Oryza sativa Os03g0315800 (Os03g0315800 protein)

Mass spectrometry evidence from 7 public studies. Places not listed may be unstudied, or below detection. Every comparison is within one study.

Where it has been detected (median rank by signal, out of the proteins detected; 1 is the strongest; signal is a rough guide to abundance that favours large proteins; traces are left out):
- leaf [no. 400 of 7500 (5 studies, 160 to 1100)]
- seedling [no. 390 of 4200 (1 study)]
- leaf (Oryza sativa with Schizotetranychus oryzae) [no. 240 of 510 (1 study)]
- shoot (Oryza sativa with Rhizoctonia solani) [no. 700 of 4300 (1 study)]
- shoot [no. 730 of 4300 (1 study)]

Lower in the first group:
- Schizotetranychus oryzae infestation vs control [leaves of greenhouse-grown Oryza sativa cv. Nipponbare plants]: 1.6× (n=3)